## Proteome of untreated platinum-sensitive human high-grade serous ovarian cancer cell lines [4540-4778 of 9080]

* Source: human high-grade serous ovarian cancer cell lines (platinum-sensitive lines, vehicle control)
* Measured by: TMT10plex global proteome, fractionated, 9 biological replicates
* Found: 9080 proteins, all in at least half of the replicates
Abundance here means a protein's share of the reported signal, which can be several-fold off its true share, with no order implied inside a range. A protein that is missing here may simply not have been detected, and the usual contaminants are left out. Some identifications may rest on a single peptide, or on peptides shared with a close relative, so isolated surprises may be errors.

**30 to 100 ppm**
* Alpha- and gamma-adaptin-binding protein p34 (AAGAB)
* ATP-binding cassette sub-family B member 6 (ABCB6)
* Tyrosine-protein kinase ABL2 (ABL2)
* Lysosomal acid phosphatase (ACP2)
* Adipose-secreted signaling protein (ADISSP)
* RAC-gamma serine/threonine-protein kinase (AKT3)
* RNA demethylase ALKBH5 (ALKBH5)
* Alkaline phosphatase, tissue-nonspecific isozyme (ALPL)
* Angiomotin-like protein 2 (AMOTL2)
* Ankyrin repeat domain-containing protein 2 (ANKRD2)
* AP-3 complex subunit beta-2 (AP3B2)
* AP-3 complex subunit sigma-1 (AP3S1)
* AP-4 complex subunit beta-1 (AP4B1)
* Amyloid beta precursor protein binding family B member 1 (APBB1)
* Rho GTPase-activating protein 27 (ARHGAP27)
* Rho guanine nucleotide exchange factor 28 (ARHGEF28)
* PRA1 family protein 3 (ARL6IP5)
* Autophagy-related protein 9A (ATG9A)
* V-type proton ATPase 116 kDa subunit a 1 (ATP6V0A1)
* V-type proton ATPase subunit F (ATP6V1F)
* Beta-1,4-galactosyltransferase 7 (B4GALT7)
* BRISC and BRCA1-A complex member 1 (BABAM1)
* 2-oxoisovalerate dehydrogenase subunit beta, mitochondrial (BCKDHB)
* Protein bicaudal D homolog 1 (BICD1)
* Baculoviral IAP repeat-containing protein 2 (BIRC2)
* Bridge-like lipid transfer protein family member 3B (BLTP3B)
* Vesicle transport protein SEC20 (BNIP1)
* Ashwin (C2orf49)
* Caveolae-associated protein 3 (CAVIN3)
* Carbonyl reductase [NADPH] 3 (CBR3)
* Coiled-coil domain-containing protein 12 (CCDC12)
* Protein Daple (CCDC88C)
* Coiled-coil domain-containing protein 90B, mitochondrial (CCDC90B)
* Leukocyte surface antigen CD47 (CD47)
* M-phase inducer phosphatase 3 (CDC25C)
* Cell division control protein 45 homolog (CDC45)
* Cell division cycle-associated protein 3 (CDCA3)
* Cadherin-1 (CDH1)
* Cerebellar degeneration-related protein 2-like (CDR2L)
* Cilia- and flagella-associated protein 36 (CFAP36)
* Chromodomain-helicase-DNA-binding protein 9 (CHD9)
* Choline dehydrogenase, mitochondrial (CHDH)
* Charged multivesicular body protein 1b (CHMP1B)
* CLK4-associating serine/arginine rich protein (CLASRP)
* Calmegin (CLGN)
* Dual specificity protein kinase CLK1 (CLK1)
* CCR4-NOT transcription complex subunit 11 (CNOT11)
* CCR4-NOT transcription complex subunit 3 (CNOT3)
* CCR4-NOT transcription complex subunit 6 (CNOT6)
* CCR4-NOT transcription complex subunit 7 (CNOT7)
* Conserved oligomeric Golgi complex subunit 8 (COG8)
* Ubiquinone biosynthesis protein COQ9, mitochondrial (COQ9)
* Cytochrome c oxidase subunit 6C (COX6C)
* Cysteine-rich protein 1 (CRIP1)
* Peroxisomal carnitine O-octanoyltransferase (CROT)
* Cystathionine gamma-lyase (CTH)
* Disheveled-associated activator of morphogenesis 1 (DAAM1)
* Dystroglycan 1 (DAG1)
* Dynactin subunit 5 (DCTN5)
* DCN1-like protein 5 (DCUN1D5)
* Differentially expressed in FDCP 6 homolog (DEF6)
* Protein kintoun (DNAAF2)
* Deoxyhypusine hydroxylase (DOHH)
* Diphthine--ammonia ligase (DPH6)
* Dolichol-phosphate mannosyltransferase subunit 1 (DPM1)
* Dipeptidyl peptidase 8 (DPP8)
* Denticleless protein homolog (DTL)
* Dual specificity protein phosphatase 23 (DUSP23)
* Dymeclin (DYM)
* ECE2_HUMAN Isoform D of Endothelin-converting enzyme 2 (ECE2)
* ELMO domain-containing protein 2 (ELMOD2)
* Protein 4.1 (EPB41)
* Protein C-ets-1 (ETS1)
* EVI5-like protein (EVI5L)
* Protein phosphatase EYA3 (EYA3)
* Protein FAM76B (FAM76B)
* Fructose-1,6-bisphosphatase 1 (FBP1)
* F-box only protein 2 (FBXO2)
* Four and a half LIM domains protein 3 (FHL3)
* Forkhead box protein J3 (FOXJ3)
* Protein FRA10AC1 (FRA10AC1)
* Tissue alpha-L-fucosidase (FUCA1)
* Polypeptide N-acetylgalactosaminyltransferase 1 (GALNT1)
* ADP-ribosylation factor-binding protein GGA1 (GGA1)
* Golgi SNAP receptor complex member 2 (GOSR2)
* Glutathione S-transferase C-terminal domain-containing protein (GSTCD)
* HAUS augmin-like complex subunit 1 (HAUS1)
* Protein HID1 (HID1)
* E7ETM7_HUMAN Heterogeneous nuclear ribonucleoprotein R (HNRNPR)
* Heat shock 70 kDa protein 12A (HSPA12A)
* Antiviral innate immune response effector IFIT1 (IFIT1)
* Inositol polyphosphate-5-phosphatase A (INPP5A)
* Phosphatidylinositide phosphatase SAC2 (INPP5F)
* Insulin receptor substrate 1 (IRS1)
* Integral membrane protein 2B (ITM2B)
* BTB/POZ domain-containing protein KCTD12 (KCTD12)
* Lysine-specific histone demethylase 2 (KDM1B)
* Kinesin-like protein KIF1A (KIF1A)
* Trans-3-hydroxy-L-proline dehydratase (L3HYPDH)
* Phospholysine phosphohistidine inorganic pyrophosphate phosphatase (LHPP)
* LIM domain kinase 2 (LIMK2)
* Protein LLP homolog (LLPH)
* G-protein coupled receptor-associated protein LMBRD2 (LMBRD2)
* Serine/threonine-protein kinase LMTK2 (LMTK2)
* Cation-dependent mannose-6-phosphate receptor (M6PR)
* Alpha-mannosidase 2C1 (MAN2C1)
* Mitogen-activated protein kinase kinase kinase 3 (MAP3K3)
* Mitogen-activated protein kinase 12 (MAPK12)
* Mitogen-activated protein kinase 8 (MAPK8)
* Mitogen-activated protein kinase 9 (MAPK9)
* Microtubule-associated protein RP/EB family member 3 (MAPRE3)
* Microtubule-associated serine/threonine-protein kinase 2 (MAST2)
* Membrane-bound acylglycerophosphatidylinositol O-acyltransferase MBOAT7 (MBOAT7)
* Multiple coagulation factor deficiency protein 2 (MCFD2)
* Mapk-regulated corepressor-interacting protein 1 (MCRIP1)
* Mediator of RNA polymerase II transcription subunit 4 (MED4)
* Mediator of RNA polymerase II transcription subunit 6 (MED6)
* Maternal embryonic leucine zipper kinase (MELK)
* Alpha-1,6-mannosylglycoprotein 6-beta-N-acetylglucosaminyltransferase A (MGAT5)
* Mortality factor 4-like protein 1 (MORF4L1)
* Large ribosomal subunit protein uL16m (MRPL16)
* Small ribosomal subunit protein uS10m (MRPS10)
* RNA-binding protein Musashi homolog 1 (MSI1)
* Metal-response element-binding transcription factor 2 (MTF2)
* Myotubularin-related protein 9 (MTMR9)
* Myelin expression factor 2 (MYEF2)
* Nuclear receptor coactivator 6 (NCOA6)
* NADH dehydrogenase [ubiquinone] 1 alpha subcomplex subunit 8 (NDUFA8)
* NADH dehydrogenase [ubiquinone] 1 beta subcomplex subunit 3 (NDUFB3)
* Nebulette (NEBL)
* Nuclear factor 1 A-type (NFIA)
* Nischarin (NISCH)
* NPC intracellular cholesterol transporter 1 (NPC1)
* Probable aminopeptidase NPEPL1 (NPEPL1)
* Non-structural maintenance of chromosomes element 3 homolog (NSMCE3)
* Nucleotide triphosphate diphosphatase NUDT15 (NUDT15)
* Origin recognition complex subunit 1 (ORC1)
* Origin recognition complex subunit 5 (ORC5)
* Protocadherin-1 (PCDH1)
* Programmed cell death protein 2 (PDCD2)
* PDZ domain-containing protein 8 (PDZD8)
* Pleckstrin homology-like domain family A member 1 (PHLDA1)
* Phosphatidylinositol 3-kinase regulatory subunit beta (PIK3R2)
* Phosphatidylserine decarboxylase proenzyme, mitochondrial (PISD)
* Phospholipase D1 (PLD1)
* Pleckstrin homology domain-containing family G member 1 (PLEKHG1)
* Polyamine-modulated factor 1 (PMF1)
* Probable thioesterase PNKD (PNKD)
* DNA polymerase subunit gamma-1 (POLG)
* DNA-directed RNA polymerase II subunit RPB11-a (POLR2J)
* DNA-directed RNA polymerase III subunit RPC4 (POLR3D)
* Proteasome maturation protein (POMP)
* Peptidyl-prolyl cis-trans isomerase C (PPIC)
* Serine/threonine-protein phosphatase PP1-alpha catalytic subunit (PPP1CA)
* Protein phosphatase 1 regulatory subunit 12C (PPP1R12C)
* Serine/threonine-protein phosphatase 2A 56 kDa regulatory subunit beta isoform (PPP2R5B)
* Inactive tyrosine-protein kinase PRAG1 (PRAG1)
* 5'-AMP-activated protein kinase subunit beta-1 (PRKAB1)
* Protein kinase C gamma type (PRKCG)
* Serine/threonine-protein kinase D2 (PRKD2)
* Protein arginine N-methyltransferase 9 (PRMT9)
* Proline-rich protein 12 (PRR12)
* Dihydropteridine reductase (QDPR)
* Ras-related protein Rab-19 (RAB19)
* Ras-related protein Rab-22A (RAB22A)
* Ras-related protein Rab-5B (RAB5B)
* GEL complex subunit OPTI (RAB5IF)
* Ral GTPase-activating protein subunit alpha-1 (RALGAPA1)
* RanBP-type and C3HC4-type zinc finger-containing protein 1 (RBCK1)
* RNA binding protein fox-1 homolog 2 (RBFOX2)
* Reelin (RELN)
* Riboflavin kinase (RFK)
* DNA-binding protein RFX5 (RFX5)
* Regulator of MON1-CCZ1 complex (RMC1)
* Retinitis pigmentosa 9 protein (RP9)
* RNA polymerase I-specific transcription initiation factor RRN3 (RRN3)
* RUS family member 1 (RUSF1)
* Histone deacetylase complex subunit SAP130 (SAP130)
* Specifically androgen-regulated gene protein (SARG)
* Splicing factor, arginine/serine-rich 19 (SCAF1)
* Lysosome membrane protein 2 (SCARB2)
* Syndecan-4 (SDC4)
* Syntenin-1 (SDCBP)
* Splicing regulator SDE2 (SDE2)
* Sentrin-specific protease 5 (SENP5)
* Sentrin-specific protease 6 (SENP6)
* Monocarboxylate transporter 4 (SLC16A3)
* Peroxisomal membrane protein PMP34 (SLC25A17)
* Long-chain fatty acid transport protein 1 (SLC27A1)
* Acetyl-coenzyme A transporter 1 (SLC33A1)
* Small acidic protein (SMAP)
* Protein-lysine N-methyltransferase SMYD4 (SMYD4)
* Transcription factor Sp1 (SP1)
* Spermatogenesis-associated protein 20 (SPATA20)
* Spindlin-1 (SPIN1)
* Signal recognition particle 19 kDa protein (SRP19)
* Stimulator of interferon genes protein (STING1)
* Syntaxin-18 (STX18)
* Syntaxin-6 (STX6)
* Syntaxin-binding protein 1 (STXBP1)
* Surfeit locus protein 6 (SURF6)
* Protein TANC2 (TANC2)
* Tax1-binding protein 3 (TAX1BP3)
* TBC1 domain family member 10A (TBC1D10A)
* THO complex subunit 6 (THOC6)
* TIMELESS-interacting protein (TIPIN)
* Transmembrane protein 205 (TMEM205)
* Mitochondrial import receptor subunit TOM20 homolog (TOMM20)
* DNA topoisomerase 3-beta-1 (TOP3B)
* Tumor protein D53 (TPD52L1)
* EKC/KEOPS complex subunit TPRKB (TPRKB)
* Transformer-2 protein homolog alpha (TRA2A)
* Trafficking protein particle complex subunit 5 (TRAPPC5)
* E3 ubiquitin-protein ligase TRIM21 (TRIM21)
* Tripartite motif-containing protein 5 (TRIM5)
* tRNA (guanine(10)-N(2))-methyltransferase TRMT11 (TRMT11)
* tRNA:m(4)X modification enzyme TRM13 homolog (TRMT13)
* Pseudouridylate synthase TRUB2, mitochondrial (TRUB2)
* Tetratricopeptide repeat protein 19, mitochondrial (TTC19)
* Gamma-tubulin complex component 5 (TUBGCP5)
* Thioredoxin-like protein 4A (TXNL4A)
* F5H2V0_HUMAN Thioredoxin reductase 2, mitochondrial (TXNRD2)
* Non-receptor tyrosine-protein kinase TYK2 (TYK2)
* S-adenosyl-L-methionine-dependent tRNA 4-demethylwyosine synthase TYW1 (TYW1)
* Ubiquitin-associated domain-containing protein 2 (UBAC2)
* Ubiquitin-conjugating enzyme E2 A (UBE2A)
* Ubiquitin/ISG15-conjugating enzyme E2 L6 (UBE2L6)
* Ubiquitin-like protein 4A (UBL4A)
* Putative E3 ubiquitin-protein ligase UBR7 (UBR7)
* Uracil-DNA glycosylase (UNG)
* RING finger protein unkempt homolog (UNK)
* Ubiquitin carboxyl-terminal hydrolase 3 (USP3)
* Vacuolar protein sorting-associated protein 37A (VPS37A)
* WD repeat domain phosphoinositide-interacting protein 4 (WDR45)
* WD repeat-containing protein 7 (WDR7)
* Zinc finger homeobox protein 3 (ZFHX3)
* Zinc finger FYVE domain-containing protein 21 (ZFYVE21)
* Zinc finger matrin-type protein 2 (ZMAT2)
* Zinc finger protein 277 (ZNF277)